# Lipids of the basal ganglia in 3-week-old C57BL/6N mice (negative-mode LC-MS)

The basal ganglia, sampled here as caudate putamen together with basal forebrain, were dissected from saline-perfused male and female C57BL/6NCrl mice at 3 weeks of age. Lipids were extracted with methanol and methyl tert-butyl ether and analysed by reversed-phase LC-MS in negative ion mode, which suits free fatty acids, phosphatidylethanolamine (PE) and anionic phospholipids such as phosphatidylserine (PS) and phosphatidylinositol (PI).

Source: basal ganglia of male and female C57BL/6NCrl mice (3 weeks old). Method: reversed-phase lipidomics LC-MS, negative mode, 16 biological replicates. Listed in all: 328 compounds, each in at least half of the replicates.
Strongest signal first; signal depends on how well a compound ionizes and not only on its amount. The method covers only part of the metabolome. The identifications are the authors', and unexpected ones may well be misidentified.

FA 18:0; Cer 36:1;O2; PE 18:0_22:6; PE 18:0_20:4; Arachidonic acid; PI 18:0_20:4; PE P-40:6 or PE O-40:7; PS 18:0_22:6.
PE O-41:2 or PE P-41:1; PE 22:4_22:6; GlcCer 18:1;O2/24:1; PE P-38:4 or PE O-38:5; PC 34:1; PE O-36:5 or PE P-36:4; PE O-38:6 or PE P-38:5; PE O-38:5 or PE P-38:4.
PE P-34:1 or PE O-34:2; Docosahexaenoic acid; PE 18:0_22:4; PE P-36:1 or PE O-36:2; PI 16:0_20:4; PE O-40:8 or PE P-40:7; PC 36:4; PE O-36:3 or PE P-36:2.
PE P-36:2 or PE O-36:3; PE 18:1_22:6; PE 18:0_18:1; PE 18:1_20:4; PI 18:1_20:4; Cer 38:1;O2; PC 38:4; PS 18:0_18:1.
Cer 42:2;O2; PC 38:6; PE 16:0_18:1; PS 18:0_20:4; GlcCer 18:1;O2/22:0; PE 18:1_18:1; PI 16:0_18:1; PE O-38:2 or PE P-38:1.
PG 16:0_18:1; PE O-40:6 or PE P-40:5; PC 36:2; Cer 34:1;O2; PS 18:1_18:1; PC O-34:2; FA 24:0; PE 18:0_22:5.
PS 22:4_22:6; PE O-38:3 or PE P-38:2; PS 18:0_22:5; FA 20:1; Linoleic acid; FA 22:4; PC 34:2; PE P-40:5 or PE O-40:6.
PE 16:0_22:4; PE O-34:1 or PE P-34:0; PE O-16:0_20:4; PC O-34:1; PG 18:0_20:4; SM 42:2;O2; FA 18:2; PI 18:0_22:4.
PE O-18:0_20:4; PE O-34:3 or PE P-34:2; Behenic acid; PS 16:0_18:1; SM 36:2;O2; PI 14:0_16:0; Arachidic acid; PE O-39:7 or PE P-39:6.
Palmitoleic acid; PI 18:0_22:6; OxPS 18:0_20:5+3O; PE O-38:1 or PE P-38:0; PE 18:0_20:1; PE O-40:7 or PE P-40:6; PE O-18:0_22:4; PE O-36:1 or PE P-36:0.
FA 9:0; PE P-38:3 or PE O-38:4; PI 16:0_16:1; PS 15:1_18:1; Dihomo-gamma-linolenic acid; Margaric acid; PE O-42:7 or PE P-42:6; PE 18:1_20:1.
PI 16:0_22:6; PE O-40:2 or PE P-40:1; PE O-16:0_18:1; PG 16:0_16:0; PE 18:1_22:4; PE O-40:3 or PE P-40:2; PE O-40:9 or PE P-40:8; PE O-32:1 or PE P-32:0.
PE O-42:5 or PE P-42:4; LPE 22:6; PE O-40:5 or PE P-40:4; PS 22:6_22:6; PE O-16:0_22:4; PE O-42:6 or PE P-42:5; PS 18:0_20:3; Nervonic acid.
Erucic acid; Pentadecylic acid; SM 38:1;O2; Capric acid; PC 40:4; PG 16:0_20:4; PE O-18:0_18:1; LPC 18:0.
PE P-40:4 or PE O-40:5; PG 22:6_22:6; PE 20:3_20:4; OxPE 18:1_20:3+1O; PE 18:0_24:4; PE O-38:7 or PE P-38:6; PE 20:1_20:4; LPE 20:4.
PE O-18:0_20:1; PE 20:4_22:4; PC 38:2; PS 40:7; PS 18:0_20:1; GlcCer 38:1;O2; SM 40:1;O2; PC 38:3.
PE 18:0_24:5; Cer 34:2;O2; PE 16:0_16:0; FA 22:5; PE O-36:2 or PE P-36:1; FA 20:2; PG 18:0_18:1; PE 17:0_22:6.
PI 16:0_18:2; PS 22:0_18:1; PE O-32:2 or PE P-32:1; PS 17:1_18:1; PS 24:0_18:1; GlcCer 34:2;O2; PE 18:2_20:4; Cer 40:2;O2.
PE O-36:6 or PE P-36:5; PE O-37:5 or PE P-37:4; PE O-42:8 or PE P-42:7; PI 17:0_20:4; Cerotic acid; PE O-38:4 or PE P-38:3; FA 23:0; PS O-19:0_18:1.
PG 18:1_18:1; FA 26:1; PS 18:1_20:1; SM 36:0;O2; PE O-39:5 or PE P-39:4; Cer 42:1;O2; FA 20:3; PS 20:4_22:6.
FA 15:0; FA 24:4; PI 16:0_20:1; PI 18:0_18:1; Cholesterol sulfate; LPE 22:4; PE O-40:4 or PE P-40:3; PE O-36:4 or PE P-36:3.
PE O-18:0_16:0; FA 17:1; PE O-37:7 or PE P-37:6; PE O-18:0_20:0; PE O-35:2 or PE P-35:1; PE O-40:1 or PE P-40:0; PI 20:1_20:4; PE 24:0_18:1.
PE 20:0_20:4; PG 18:1_20:4; PI 18:0_18:2; PE 18:1_22:1; PE 18:0_22:1; PG 18:0_22:6; PE 17:1_20:4; FA 19:0.
PS 18:1_22:1; PE O-42:3 or PE P-42:2; PE O-16:0_20:0; PI 18:1_22:6; PI 16:0_16:0; PE 18:0_20:2; FA 11:0; PG 20:4_22:6.
PI 16:0_20:5; PE O-42:2 or PE P-42:1; LPI 18:0; PE 18:1_20:2 or PE 20:1_18:2; PE 22:6_24:6; PS 18:1_20:3; PS O-18:1_22:6 or PS P-18:0_22:6; PC O-36:4.
PE O-18:0_22:1; PI O-18:0_20:4; PI 18:2_20:4; PG 16:0_22:6; PI 14:0_14:0; PI 20:4_20:4; PE 16:0_16:1; FA 21:0.
Cer 40:0;O2; PS 17:0_18:1; Cer 32:1;O2; PE O-37:2 or PE P-37:1; PG 17:0_18:1; PI O-16:0_20:4; PE 18:1_18:3; FA 25:0.
PE O-32:3 or PE P-32:2; PC O-36:5; PG 18:1_22:6; PS 20:4_20:4; PS 22:5_22:6; PS O-16:1_22:6 or PS P-16:0_22:6; PS 18:1_24:1; PI 16:0_20:3.
PI O-18:1_20:4 or PI P-18:0_20:4; Cer 34:0;O2; PE 34:3; SM 42:3;O2; EPA; PS 20:1_22:6; FA 24:6; FA 19:1.
GlcCer 41:1;O2; PS 16:0_20:4; PG 20:4_20:4; PE P-39:1 or PE O-39:2; PE 18:1_24:1; Linolenic acid; PA 18:0_20:4; PE 36:0.
GM3 36:1;O2; FA 24:5; PA 18:0_18:1; PE 20:0_22:6; Montanic acid; PS 41:6; FA 22:2; PE 14:0_22:6.
PE O-18:0_22:0; PE O-33:2 or PE P-33:1; FA 24:2; PG 22:5_22:6; PE 19:0_20:4; FA 13:0; PI 20:3_20:4; PE O-38:8 or PE P-38:7.
LPI 20:4; PE 38:4; FA 36:4; PE O-42:4 or PE P-42:3; PI 19:0_20:4; FA 36:0: found in 8 of 16; PE 20:1_20:2 or PE 18:1_22:2; PE 17:1_18:1.
FA 22:3; Physeteric acid; LPS 22:6; PI 20:4_22:6; PI O-16:0_22:6; PC O-36:2; FA 28:0: found in 8 of 16; LPS 18:0.
Cer 33:1;O2; FA 32:0: found in 9 of 16; PG 18:1_18:2; FA 18:5; PE 18:0_20:0; PE O-17:0_22:6; FAHFA 18:3/9:0; PI 18:0_20:2.
FA 16:4; PI 36:3; PA 16:0_20:4; PI 18:0_22:5; FA 38:0: found in 8 of 16; PS O-16:0_22:6; PI 16:0_20:0; FA 38:6.
FA 16:3; PC O-38:5; FA 21:1; PE 34:2; PE O-39:1 or PE P-39:0; PI 14:0_18:2: found in 15 of 16; PE O-22:2_22:4 or PE P-22:1_22:4; PA 18:1_18:1.
PI O-18:2_20:4 or PI P-18:1_20:4; FA 15:1; PG 22:4_22:6; PE O-35:3 or PE P-35:2: found in 14 of 16; FA 16:2; PE 38:2; LPG 22:6; PI 36:2.
LPE 22:5: found in 15 of 16; PG 16:1_18:1; LPG 18:1; PI 17:0_22:6; PC O-38:4; PE 23:0_18:1: found in 15 of 16; PI 34:3; PG 16:0_17:0.
PA 18:1_20:4: found in 10 of 16; LPI 16:0; FA 26:5: found in 10 of 16; SM 37:1;O2: found in 14 of 16; FA 26:2: found in 9 of 16; Cer 40:1;O2: found in 14 of 16; PE O-37:1 or PE P-37:0: found in 11 of 16; PE 18:1_19:1.
FAHFA 18:0/2:0: found in 14 of 16; FAHFA 16:0/9:0: found in 9 of 16; FAHFA 18:0/9:0: found in 8 of 16; LPS 18:1: found in 12 of 16; FAHFA 9:0/9:0: found in 15 of 16; FAHFA 16:0/2:0: found in 15 of 16; FA 18:4: found in 9 of 16; FAHFA 18:2/9:0.

The phospholipids follow the classic brain pattern: PE 18:0_22:6 and PE 18:0_20:4, PI 18:0_20:4 as the main inositol lipid, and PS 18:0_22:6 as the main serine lipid, with many ether or plasmalogen PE species. Free stearic and arachidonic acids rank very high. Free fatty acids can rise quickly after death through phospholipase activity, so their levels partly reflect handling.